== Danio rerio dph6 (Diphthine--ammonia ligase) ==

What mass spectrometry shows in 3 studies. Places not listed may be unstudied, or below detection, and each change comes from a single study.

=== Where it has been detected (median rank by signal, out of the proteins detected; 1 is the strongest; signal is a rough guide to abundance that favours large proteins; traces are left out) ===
embryo | rank 2700 of 3800 (1 study)
PAC2 cells | rank 4100 of 6400 (1 study)
larval trunk | rank 4700 of 6800 (1 study)